== Exosome complex component RRP45, putative (PF3D7_1364500) in Plasmodium falciparum ==

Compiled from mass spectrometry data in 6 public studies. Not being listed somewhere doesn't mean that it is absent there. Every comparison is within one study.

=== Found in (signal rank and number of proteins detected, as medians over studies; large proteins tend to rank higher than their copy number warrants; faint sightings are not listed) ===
• cultured cells	#1800 of 3800 (2 studies, 1600 to 1900)
• asexual blood stage (Plasmodium falciparum with Homo sapiens)	#2300 of 5900 (1 study)
• stage V gametocytes	#1600 of 2300 (1 study)
• cultured cells (Plasmodium falciparum with Homo sapiens)	#1700 of 2600 (1 study)
• gametocytes	#2600 of 4300 (1 study)

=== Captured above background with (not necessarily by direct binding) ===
• PfSAMS-GFP-BirA pull-down vs wild-type NF54 control pull-down [streptavidin pull-downs from schizont-stage Plasmodium falciparum NF54 parasites cultured in human erythrocytes]: quantified only in PfSAMS BioID (n=3)